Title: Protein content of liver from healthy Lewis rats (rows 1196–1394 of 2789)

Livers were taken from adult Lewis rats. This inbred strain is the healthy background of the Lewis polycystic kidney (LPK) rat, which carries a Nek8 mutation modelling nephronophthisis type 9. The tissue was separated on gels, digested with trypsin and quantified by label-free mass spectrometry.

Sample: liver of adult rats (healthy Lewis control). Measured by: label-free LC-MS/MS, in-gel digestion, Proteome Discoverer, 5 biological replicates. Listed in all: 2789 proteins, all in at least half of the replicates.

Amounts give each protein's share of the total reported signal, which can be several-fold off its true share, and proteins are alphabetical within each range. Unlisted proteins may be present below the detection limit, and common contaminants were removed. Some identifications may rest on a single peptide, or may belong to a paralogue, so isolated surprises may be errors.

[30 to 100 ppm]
gamma-2a immunoglobulin heavy chain (AAA91897.1); von Ebner's-like protein, partial (AAF31763.1); ribosomal protein L21 (AAH58459.1); LOC500183 protein (AAH98746.1); LOC498793 protein, partial (AAI00088.1); PCK2 protein, partial (AAI66766.1); cytochrome oxidase subunit III (mitochondrion) (AAM28879.1); AAP86276.1; AAP92551.1; AAQ91067.1; Acetyl-coenzyme A thioesterase (Acot12); Lysosomal acid phosphatase (Acp2); Long-chain-fatty-acid--CoA ligase 4 (Acsl4); N-acyl-aromatic-L-amino acid amidohydrolase (carboxylate-forming) (Acy3); Aldehyde dehydrogenase family 16 member A1 (Aldh16a1); Acidic leucine-rich nuclear phosphoprotein 32 family member B (Anp32b); AP-1 complex subunit mu-1 (Ap1m1); Actin-related protein 2/3 complex subunit 5 (Arpc5); 60 kDa lysophospholipase (Aspg); RhoA, partial (BAA20863.1); A regulatory subunit of protein phosphatase 2A, partial (BAA21903.1); Epidermal growth factor receptor pathway substrate 15 (BAF74783.1); Vitamin K epoxide reductase complex (BAX00317.1); Myc box-dependent-interacting protein 1 (Bin1); Cancer-associated gene 1 protein homolog (Cage1).
F-actin-capping protein subunit alpha-1 (Capza1); Hsp90 co-chaperone Cdc37 (Cdc37); Cell division control protein 42 homolog (Cdc42); Creatine kinase M-type (Ckm); CCHC-type zinc finger nucleic acid binding protein (Cnbp); Collagen alpha-1(I) chain (Col1a1); Cysteine-rich protein 2 (Crip2); Casein kinase II subunit alpha (Csnk2a1); Catenin beta-1 (Ctnnb1); Cytochrome P450 2D26 (Cyp2d26); Cytochrome P450 3A2 (Cyp3a2); Aspartate--tRNA ligase, cytoplasmic (Dars1); Drebrin (Dbn1); Drebrin-like protein (Dbnl); Delta(24)-sterol reductase (Dhcr24); dynein cytoplasmic 1 light intermediate chain 1 (EDL76983.1); EDL77246.1; Mannose receptor, C type 1 (Predicted) (EDL78733.1); rCG31129, isoform CRA_a (EDL80383.1); mitochondrial trans-2-enoyl-CoA reductase, isoform CRA_b (EDL80610.1); SH3 domain binding glutamic acid-rich protein-like 3 (predicted), isoform CRA_a (EDL80706.1); EDL82060.1; RAP1, GTP-GDP dissociation stimulator 1 (predicted), isoform CRA_a (EDL82329.1); rCG63199, partial (EDL90962.1); rCG55492, isoform CRA_a (EDL92067.1).
coactosin-like 1 (Dictyostelium) (predicted), isoform CRA_c (EDL92687.1); phospholipase A2, activating protein, isoform CRA_a (EDL97755.1); transcription factor Pur-beta (EDM00360.1); rCG35185, isoform CRA_a (EDM06123.1); EDM07144.1; RAN, member RAS oncogene family, isoform CRA_b (EDM13513.1); 4-hydroxyphenylpyruvic acid dioxygenase (EDM13651.1); rCG23443, isoform CRA_a (EDM14306.1); Glycine C-acetyltransferase (2-amino-3-ketobutyrate-coenzyme A ligase), isoform CRA_b (EDM15832.1); EH domain-containing protein 3 (Ehd3); Eukaryotic translation initiation factor 2 subunit 1 (Eif2s1); Erlin-2 (Erlin2); Junctional adhesion molecule A (F11r); Peptidyl-prolyl cis-trans isomerase FKBP1A (Fkbp1a); Peptidyl-prolyl cis-trans isomerase FKBP4 (Fkbp4); Glyoxalase domain-containing protein 4 (Glod4); Neuronal membrane glycoprotein M6-a (Gpm6a); GTP-binding protein 8 (Gtpbp8); Glycogen [starch] synthase, liver (Gys2); Heterogeneous nuclear ribonucleoprotein C (Hnrnpc); Isocitrate dehydrogenase [NAD] subunit beta, mitochondrial (Idh3B); Lysine--tRNA ligase (Kars1); Klotho (Kl); Lon protease homolog 2, peroxisomal (Lonp2); Alpha-2-macroglobulin receptor-associated protein (Lrpap1).
Alpha-mannosidase 2 (Man2a1); Mitogen-activated protein kinase 3 (Mapk3); Myristoylated alanine-rich C-kinase substrate (Marcks); Cytochrome c oxidase subunit 2 (Mt-co2); Myosin regulatory light chain 12B (Myl12b); Neurochondrin (Ncdn); Nicastrin (Ncstn); NADH dehydrogenase [ubiquinone] 1 beta subcomplex subunit 1 (Ndufb1); Ubiquitin-like protein NEDD8 (Nedd8); Serine/threonine-protein kinase Nek8 (Nek8); Succinate dehydrogenase cytochrome b560 subunit, mitochondrial (NP_001005534.1); N-acylneuraminate cytidylyltransferase (NP_001009419.1); protein NipSnap homolog 3A (NP_001009422.1); Protein TFG (NP_001012144.1); Sulfide:quinone oxidoreductase, mitochondrial (NP_001041378.2); nuclear receptor-interacting protein 1 (NP_001094030.1); Centromere protein F (NP_001094297.1); Protein transport protein Sec24A (NP_001099250.1); Coiled-coil domain-containing protein 124 (NP_001099541.1); NADH dehydrogenase [ubiquinone] 1 alpha subcomplex subunit 2 (NP_001099623.1); Splicing factor 3B subunit 3 (NP_001099657.2); NADH dehydrogenase [ubiquinone] 1 beta subcomplex subunit 5, mitochondrial (NP_001099896.1); 14 kDa phosphohistidine phosphatase (NP_001100028.2); Pyruvate dehydrogenase kinase, isozyme 3 (NP_001100051.1); peptidyl-prolyl cis-trans isomerase FKBP3 (NP_001100206.2).
Very-long-chain (3R)-3-hydroxyacyl-CoA dehydratase 3 (NP_001100301.1); neutrophilic granule protein precursor (NP_001100332.1); Proline synthase co-transcribed bacterial homolog protein (NP_001100790.1); cytoplasmic FMR1-interacting protein 1 (NP_001100987.1); Torsin-4A (NP_001101286.1); NEDD8-conjugating enzyme Ubc12 (NP_001101941.1); Exportin-2 (NP_001102077.1); O-phosphoseryl-tRNA(Sec) selenium transferase (NP_001121759.1); glucosamine 6-phosphate N-acetyltransferase (NP_001128228.1); AFG3-like protein 2 (NP_001128336.1); Pyridoxal-dependent decarboxylase domain-containing protein 1 (NP_001128433.1); probable ubiquitin carboxyl-terminal hydrolase FAF-X isoform 2 (NP_001129395.1); Dolichyl-diphosphooligosaccharide--protein glycosyltransferase subunit STT3B (NP_001164010.1); Eukaryotic translation initiation factor 3 subunit F (NP_001264231.1); 4F2 cell-surface antigen heavy chain isoform 1 (NP_062156.2); 26S proteasome non-ATPase regulatory subunit 4 (NP_112621.1); carboxylesterase 1E precursor (NP_113753.2); aminoacyl tRNA synthase complex-interacting multifunctional protein 1 (NP_446209.1); epididymal secretory protein E1 precursor (NP_775141.2); pigment epithelium-derived factor precursor (NP_808788.1); L-lactate dehydrogenase A-like 6B (NP_899163.1); Ubiquitin thioesterase OTUB1 (Otub1); Ig gamma-2C chain C region (P20762); 3',5'-cyclic-AMP phosphodiesterase 4D (Pde4d); Phosphatidylethanolamine N-methyltransferase (Pemt).
Peroxisomal membrane protein PEX14 (Pex14); ATP-dependent 6-phosphofructokinase, platelet type (Pfkp); PH domain leucine-rich repeat protein phosphatase 1 (Phlpp1); Proteasome subunit beta type-10 (Psmb10); Prostaglandin reductase 2 (Ptgr2); Glycogen phosphorylase, brain form (Pygb); UPF0598 protein C8orf82 homolog (Q642A4); Ras-related protein Rab-1A (Rab1A); Ras-related protein Ral-A (Rala); GTP-binding protein Rhes (Rasd2); Histone-binding protein RBBP7 (Rbbp7); Rabphilin-3A (Rph3a); Large ribosomal subunit protein eL34 (Rpl34); Septin-7 (Septin7); Corticosteroid-binding globulin (Serpina6); S-phase kinase-associated protein 1 (Skp1); Solute carrier family 22 member 18 (Slc67a1); Serine/arginine-rich splicing factor 2 (Srsf2); Translocon-associated protein subunit gamma (Ssr3); Signal transducer and activator of transcription 3 (Stat3); Syntaxin-1A (Stx1a); Syntaxin-binding protein 1 (Stxbp1); Sulfotransferase 1C2A (Sult1c2a); Sulfotransferase 2A1 (Sult2a1); Synaptic vesicle glycoprotein 2C (Sv2c).
Transgelin-3 (Tagln3); Tryptophan 2,3-dioxygenase (Tdo2); Protein-glutamine gamma-glutamyltransferase 2 (Tgm2); Mitochondrial import inner membrane translocase subunit Tim8 A (Timm8a); Lamina-associated polypeptide 2, isoform beta (Tmpo); Tetratricopeptide repeat protein 36 (Ttc36); Thioredoxin, mitochondrial (Txn2); Ubiquitin carboxyl-terminal hydrolase isozyme L3 (Uchl3); Vacuolar protein sorting-associated protein 29 (Vps29); Exportin-1 (Xpo1); small nuclear ribonucleoprotein Sm D2 (XP_001054247.1); uncharacterized protein LOC680498 isoform X1 (XP_001057443.4); developmentally-regulated GTP-binding protein 2 isoform X2 (XP_001076012.3); collagen alpha-1(VI) chain (XP_001079629.2); NADH dehydrogenase [ubiquinone] 1 alpha subcomplex subunit 3 (XP_002725549.2); 40S ribosomal protein S28 (XP_002728474.1); dynein light chain 1, cytoplasmic-like (XP_002729448.1); UDP-glucuronosyltransferase 2B31-like isoform X1 (XP_003752765.1); zinc finger protein 2 (XP_003753816.1); ubiquitin-like (XP_006221493.1); AP-2 complex subunit alpha-1 isoform X1 (XP_006229126.1); ubiquitin carboxyl-terminal hydrolase 47 isoform X1 (XP_006230106.1); lymphocyte-specific protein 1 isoform X1 (XP_006230877.1); serine--tRNA ligase, cytoplasmic isoform X1 (XP_006233198.1); threonine synthase-like 2 isoform X1 (XP_006236687.1).
inositol 1,4,5-trisphosphate receptor type 1 isoform X1 (XP_006237049.1); V-type proton ATPase subunit H isoform X1 (XP_006237863.1); leucine-rich repeat flightless-interacting protein 1 isoform X1 (XP_006245506.1); eukaryotic initiation factor 4A-II isoform X1 (XP_006248596.1); H2A histone family, member V isoform X1 (XP_006251449.1); thioredoxin-like protein 1 isoform X1 (XP_006254889.1); complexin-4 isoform X1 (XP_006254940.1); probable D-lactate dehydrogenase, mitochondrial isoform X1 (XP_006255693.1); vacuolar protein sorting-associated protein 26A isoform X1 (XP_006256522.1); LOW QUALITY PROTEIN: 60S ribosomal protein L23-like (XP_008756250.1); 60S ribosomal protein L36a-like isoform X2 (XP_008762216.1); actin-binding protein anillin isoform X1 (XP_008764241.1); dmX-like protein 2 isoform X3 (XP_008764581.1); microtubule-associated protein 2 isoform X1 (XP_008765419.1); guanine nucleotide-binding protein G(o) subunit alpha isoform X1 (XP_008770543.1); synaptotagmin-like protein 2 isoform X11 (XP_008772843.1); talin-2 isoform X4 (XP_008774981.1); neuroblast differentiation-associated protein AHNAK isoform X9 (XP_017444248.1); 1-phosphatidylinositol 4,5-bisphosphate phosphodiesterase eta-1 isoform X1 (XP_017446352.1); charged multivesicular body protein 4b isoform X1 (XP_017447832.1); MICOS complex subunit MIC19 isoform X1 (XP_017448014.1); disheveled-associated activator of morphogenesis 2 isoform X2 (XP_017459248.1); 60S ribosomal protein L30-like (XP_017459357.1); 60S ribosomal protein L30-like (XP_344179.2).